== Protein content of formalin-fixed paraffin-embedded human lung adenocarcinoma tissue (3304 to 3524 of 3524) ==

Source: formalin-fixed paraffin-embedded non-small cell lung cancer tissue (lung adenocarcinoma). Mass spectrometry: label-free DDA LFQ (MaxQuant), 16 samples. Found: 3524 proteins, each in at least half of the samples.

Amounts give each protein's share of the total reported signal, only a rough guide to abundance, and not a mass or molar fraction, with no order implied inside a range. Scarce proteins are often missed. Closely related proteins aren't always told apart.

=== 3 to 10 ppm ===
Acetoacetyl-CoA synthetase (AACS) [Q86V21]; Alanyl-tRNA editing protein Aarsd1 (AARSD1) [Q9BTE6]; Alpha-aminoadipic semialdehyde synthase, mitochondrial (AASS) [Q9UDR5]; ABI gene family member 3 (ABI3) [Q9P2A4]; Acylphosphatase-1 (ACYP1) [P07311]; Adenylosuccinate synthetase isozyme 1 (ADSS1) [Q8N142]; Aryl hydrocarbon receptor (AHR) [P35869]; Alpha-hemoglobin-stabilizing protein (AHSP) [Q9NZD4]; Chitobiosyldiphosphodolichol beta-mannosyltransferase (ALG1) [Q9BT22]; Polyunsaturated fatty acid lipoxygenase ALOX15B (ALOX15B) [O15296]; Ankyrin repeat domain-containing protein 22 (ANKRD22) [Q5VYY1]; AP-1 complex subunit sigma-2 (AP1S2) [P56377]; MICOS complex subunit MIC26 (APOO) [Q9BUR5]; MICOS complex subunit MIC27 (APOOL) [Q6UXV4]; DCC-interacting protein 13-beta (APPL2) [Q8NEU8]; Arfaptin-2 (ARFIP2) [P53365]; Asparagine synthetase [glutamine-hydrolyzing] (ASNS) [P08243]; Tether containing UBX domain for GLUT4 (ASPSCR1) [Q9BZE9]; Late secretory pathway protein AVL9 homolog (AVL9) [Q8NBF6]; BAG family molecular chaperone regulator 1 (BAG1) [Q99933]; BAR/IMD domain-containing adapter protein 2-like 1 (BAIAP2L1) [Q9UHR4].
B-cell receptor-associated protein 29 (BCAP29) [Q9UHQ4]; Bcl-2-like protein 1 (BCL2L1) [Q07817]; Caspase-6 (CASP6) [P55212]; Platelet glycoprotein 4 (CD36) [P16671]; Cadherin-11 (CDH11) [P55287]; Cadherin-3 (CDH3) [P22223]; Charged multivesicular body protein 7 (CHMP7) [Q8WUX9]; COMM domain-containing protein 10 (COMMD10) [Q9Y6G5]; COMM domain-containing protein 8 (COMMD8) [Q9NX08]; Copine-2 (CPNE2) [Q96FN4]; Casein kinase I isoform delta (CSNK1D/CSNK1E) [P48730]; Collagen triple helix repeat-containing protein 1 (CTHRC1) [Q96CG8]; Cytochrome P450 20A1 (CYP20A1) [Q6UW02]; Cytochrome P450 2S1 (CYP2S1) [Q96SQ9]; Lanosterol 14-alpha demethylase (CYP51A1) [Q16850]; Deoxycytidine kinase (DCK) [P27707]; Serine/threonine-protein kinase DCLK1 (DCLK1) [O15075]; Probable ATP-dependent RNA helicase DDX60 (DDX60) [Q8IY21]; Dihydroorotate dehydrogenase (quinone), mitochondrial (DHODH) [Q02127]; DnaJ homolog subfamily B member 6 (DNAJB6) [O75190]; Mitochondrial import inner membrane translocase subunit TIM14 (DNAJC19) [Q96DA6].
Dedicator of cytokinesis protein 7 (DOCK7) [Q96N67]; EARP and GARP complex-interacting protein 1 (EIPR1) [Q53HC9]; Endothelial cell-selective adhesion molecule (ESAM) [Q96AP7]; Exosome complex component RRP43 (EXOSC8) [Q96B26]; Exosome complex component RRP45 (EXOSC9) [Q06265]; Protein FAM114A2 (FAM114A2) [Q9NRY5]; Protein FAM136A (FAM136A) [Q96C01]; F-box/LRR-repeat protein 8 (FBXL8) [Q96CD0]; F-box only protein 22 (FBXO22) [Q8NEZ5]; High affinity immunoglobulin gamma Fc receptor I (FCGR1A/FCGR1BP) [P12314]; Low affinity immunoglobulin gamma Fc region receptor II-b (FCGR2B) [P31994]; L-fucose kinase (FCSK) [Q8N0W3]; Alpha-(1,6)-fucosyltransferase (FUT8) [Q9BYC5]; RNA-binding protein FXR2 (FXR2) [P51116]; N-acetylgalactosamine kinase (GALK2) [Q01415]; N-acetylgalactosamine-6-sulfatase (GALNS) [P34059]; Galactose-1-phosphate uridylyltransferase (GALT) [P07902]; Glutamine amidotransferase-like class 1 domain-containing protein 1 (GATD1) [Q8NB37]; Guanylate-binding protein 5 (GBP5) [Q96PP8]; Guanylate-binding protein 6 (GBP6) [Q6ZN66]; Guanine nucleotide-binding protein-like 3 (GNL3) [Q9BVP2].
Golgi SNAP receptor complex member 2 (GOSR2) [A0A1W2PR23]; Glypican-6 (GPC6) [Q9Y625]; Gasdermin-E (GSDME) [O60443]; Factor VII-activating protease (HABP2) [Q14520]; HCLS1-associated protein X-1 (HAX1) [O00165]; HBS1-like protein (HBS1L) [Q9Y450]; Protein HGH1 homolog (HGH1) [Q9BTY7]; Protein Hikeshi (HIKESHI) [Q53FT3]; Heat shock 70 kDa protein 12A (HSPA12A) [O43301]; Heat shock 70 kDa protein 13 (HSPA13) [P48723]; Heat shock 70 kDa protein 14 (HSPA14) [Q0VDF9]; Huntingtin (HTT) [P42858]; Immunoglobulin-binding protein 1 (IGBP1) [P78318]; Protein Red (IK) [Q13123]; Interleukin-18 (IL18) [Q14116]; Probable E3 ubiquitin-protein ligase IRF2BPL (IRF2BPL) [Q9H1B7]; Immunoglobulin superfamily containing leucine-rich repeat protein (ISLR) [O14498]; Involucrin (IVL) [P07476]; KRR1 small subunit processome component homolog (KRR1) [Q13601]; VIP36-like protein (LMAN2L) [Q9H0V9]; Leucine-rich repeat-containing protein 40 (LRRC40) [Q9H9A6].
ADP-ribose glycohydrolase MACROD1 (MACROD1) [Q9BQ69]; Beta-mannosidase (MANBA) [O00462]; Methylmalonyl-CoA epimerase, mitochondrial (MCEE) [Q96PE7]; MTOR-associated protein MEAK7 (MEAK7) [Q6P9B6]; Interstitial collagenase (MMP1) [P03956]; DBH-like monooxygenase protein 1 (MOXD1) [Q6UVY6]; DNA-3-methyladenine glycosylase (MPG) [P29372]; Large ribosomal subunit protein mL44 (MRPL44) [Q9H9J2]; Large ribosomal subunit protein bL9m (MRPL9) [Q9BYD2]; Small ribosomal subunit protein uS17m (MRPS17) [Q9Y2R5]; Small ribosomal subunit protein mS40 (MRPS18B) [Q9Y676]; Small ribosomal subunit protein uS2m (MRPS2) [Q9Y399]; NADH-ubiquinone oxidoreductase chain 1 (MT-ND1) [P03886]; Mucin-2 (MUC2) [Q02817]; Mevalonate kinase (MVK) [Q03426]; Glutamine-dependent NAD(+) synthetase (NADSYN1) [Q6IA69]; Neurocalcin-delta (NCALD) [P61601]; Protein NDRG3 (NDRG3) [Q9UGV2]; NADH dehydrogenase [ubiquinone] 1 beta subcomplex subunit 7 (NDUFB7) [P17568]; Nectin-2 (NECTIN2) [Q92692]; Nuclear transcription factor Y subunit gamma (NFYC) [Q13952].
Nucleolar protein 9 (NOP9) [Q86U38]; GTPase NRas (NRAS) [P01111]; Nurim (NRM) [Q8IXM6]; NudC domain-containing protein 1 (NUDCD1) [Q96RS6]; NudC domain-containing protein 3 (NUDCD3) [Q8IVD9]; Tudor-interacting repair regulator protein (NUDT16L1) [Q9BRJ7]; Paralemmin-1 (PALM) [O75781]; Phosducin-like protein 3 (PDCL3) [Q9H2J4]; Protein disulfide-isomerase A2 (PDIA2) [Q13087]; 6-phosphofructo-2-kinase/fructose-2,6-bisphosphatase 2 (PFKFB2) [O60825]; Phosphatidylinositol 4-kinase alpha (PI4KA) [P42356]; Phosphoinositide 3-kinase regulatory subunit 4 (PIK3R4) [Q99570]; Serine/threonine-protein kinase N1 (PKN1) [Q16512]; Plakophilin-1 (PKP1) [Q13835]; Podocan (PODN) [Q7Z5L7]; Protein O-glucosyltransferase 1 (POGLUT1) [Q8NBL1]; DNA polymerase beta (POLB) [P06746]; Peptidyl-prolyl cis-trans isomerase D (PPID) [Q08752]; Prostamide/prostaglandin F synthase (PRXL2B) [Q8TBF2]; Phosphatidylglycerophosphatase and protein-tyrosine phosphatase 1 (PTPMT1) [Q8WUK0]; Pseudouridylate synthase 1 homolog (PUS1) [Q9Y606].
Rab3 GTPase-activating protein catalytic subunit (RAB3GAP1) [Q15042]; Ral GTPase-activating protein subunit beta (RALGAPB) [Q86X10]; RNA-binding protein 12B (RBM12B) [Q8IXT5]; Replication factor C subunit 3 (RFC3) [P40938]; Replication factor C subunit 5 (RFC5) [P40937]; E3 ubiquitin-protein ligase RING1 (RING1) [Q06587]; Ribonuclease 4 (RNASE4) [P34096]; Ribosomal protein uL30-like (RPL7L1) [Q6DKI1]; SR-related and CTD-associated factor 4 (SCAF4) [O95104]; Serine dehydratase-like (SDSL) [Q96GA7]; Selenide, water dikinase 2 (SEPHS2) [Q99611]; Plasminogen activator inhibitor 1 (SERPINE1) [P05121]; Actin-histidine N-methyltransferase (SETD3) [Q86TU7]; Delta-sarcoglycan (SGCD) [Q92629]; NAD-dependent protein deacetylase sirtuin-2 (SIRT2) [Q8IXJ6]; NAD-dependent protein deacylase sirtuin-5, mitochondrial (SIRT5) [Q9NXA8]; Long-chain fatty acid transport protein 1 (SLC27A1) [Q6PCB7]; Solute carrier family 2, facilitated glucose transporter member 3 (SLC2A3/SLC2A14) [P11169]; SLC35A4 upstream open reading frame protein (SLC35A4) [L0R6Q1]; Stromal membrane-associated protein 1 (SMAP1) [Q8IYB5]; Smoothelin (SMTN) [P53814].
Sorting nexin-8 (SNX8) [Q9Y5X2]; Sterol O-acyltransferase 1 (SOAT1) [P35610]; Kunitz-type protease inhibitor 1 (SPINT1) [O43278]; Double-stranded RNA-binding protein Staufen homolog 2 (STAU2) [Q9NUL3]; TBC1 domain family member 2A (TBC1D2) [Q9BYX2]; Testis-expressed protein 10 (TEX10) [Q9NXF1]; Alpha-globin transcription factor CP2 (TFCP2) [Q12800]; Bax inhibitor 1 (TMBIM6) [P55061]; Sigma intracellular receptor 2 (TMEM97) [Q5BJF2]; Thiol S-methyltransferase TMT1B (TMT1B) [Q6UX53]; Tensin-2 (TNS2) [Q63HR2]; Mitochondrial import receptor subunit TOM34 (TOMM34) [Q15785]; TP53-binding protein 1 (TP53BP1) [Q12888]; Tumor protein p53-inducible protein 11 (TP53I11) [E9PIK4]; Telomerase RNA component interacting RNase (TRIR) [Q9BQ61]; Tetratricopeptide repeat protein 1 (TTC1) [Q99614]; Tetratricopeptide repeat protein 38 (TTC38) [Q5R3I4]; Thioredoxin, mitochondrial (TXN2) [Q99757]; UDP-N-acetylhexosamine pyrophosphorylase-like protein 1 (UAP1L1) [Q3KQV9]; Ubiquinol-cytochrome c reductase complex assembly factor 2 (UQCC2) [Q9BRT2]; Guanine nucleotide exchange factor VAV2 (VAV2) [P52735].
Vacuolar protein sorting-associated protein 33B (VPS33B) [Q9H267]; Vacuolar protein-sorting-associated protein 36 (VPS36) [Q86VN1]; Vacuolar protein sorting-associated protein 37B (VPS37B) [Q9H9H4]; Putative WAS protein family homolog 3 (WASH3P/WASH2P/WASH6P/…) [C4AMC7]; Ribosome biogenesis protein WDR12 (WDR12) [Q9GZL7]; WD repeat-containing protein 36 (WDR36) [Q8NI36]; WD repeat-containing protein 44 (WDR44) [Q5JSH3]; ATPase WRNIP1 (WRNIP1) [Q96S55]; DNA repair protein XRCC1 (XRCC1) [P18887]; YLP motif-containing protein 1 (YLPM1) [P49750]; Zinc finger protein ZPR1 (ZPR1) [O75312].

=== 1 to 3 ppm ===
N-acetylglucosamine-6-phosphate deacetylase (AMDHD2) [Q9Y303]; Alpha-amylase 2B (AMY2B/AMY2A) [P19961]; Activating signal cointegrator 1 complex subunit 3 (ASCC3) [Q8N3C0]; Cyclin-dependent kinase 5 (CDK5) [Q00535]; Protein canopy homolog 4 (CNPY4) [Q8N129]; Carboxypeptidase Q (CPQ) [Q9Y646]; Cathepsin E (CTSE) [P14091]; NADH-cytochrome b5 reductase 2 (CYB5R2) [Q6BCY4]; ATP-dependent RNA helicase DDX50 (DDX50) [Q9BQ39]; Bifunctional epoxide hydrolase 2 (EPHX2) [P34913]; UAP56-interacting factor (FYTTD1) [Q96QD9]; Guanylate cyclase soluble subunit beta-1 (GUCY1B1) [Q02153]; Protein HID1 (HID1) [Q8IV36]; Intersectin-2 (ITSN2) [Q9NZM3]; Galectin-7 (LGALS7) [P47929]; Leucine-rich repeat-containing protein 20 (LRRC20) [Q8TCA0]; Neprilysin (MME) [P08473]; Maestro heat-like repeat-containing protein family member 1 (MROH1) [Q8NDA8]; Large ribosomal subunit protein uL16m (MRPL16) [Q9NX20]; Large ribosomal subunit protein mL45 (MRPL45) [Q9BRJ2]; Small ribosomal subunit protein mS35 (MRPS35) [P82673]; NADH-ubiquinone oxidoreductase chain 2 (MT-ND2) [P03891]; NBAS subunit of NRZ tethering complex (NBAS) [A2RRP1]; Sialidase-1 (NEU1) [Q99519]; Nicotinamide/nicotinic acid mononucleotide adenylyltransferase 1 (NMNAT1) [Q9HAN9]; Oxysterol-binding protein-related protein 11 (OSBPL11) [Q9BXB4]; cAMP-dependent protein kinase type II-beta regulatory subunit (PRKAR2B) [P31323]; Endothelial protein C receptor (PROCR) [Q9UNN8].
Proteasome assembly chaperone 1 (PSMG1) [O95456]; Proteasome assembly chaperone 2 (PSMG2) [Q969U7]; RAB11-binding protein RELCH (RELCH) [Q9P260]; Blood group Rh(D) polypeptide (RHD/RHCE) [Q02161]; Sterile alpha motif domain-containing protein 9 (SAMD9) [Q5K651]; Sec1 family domain-containing protein 2 (SCFD2) [Q8WU76]; Plasma serine protease inhibitor (SERPINA5) [P05154]; Sushi repeat-containing protein SRPX (SRPX) [P78539]; Pachytene checkpoint protein 2 homolog (TRIP13) [Q15645]; UDP-glucuronosyltransferase 1A6 (UGT1A6) [P19224]; Vesicle transport protein USE1 (USE1) [Q9NZ43]; WD repeat- and FYVE domain-containing protein 4 (WDFY4) [Q6ZS81].

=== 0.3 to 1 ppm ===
Calbindin (CALB1) [P05937]; Integrin alpha-IIb (ITGA2B) [P08514].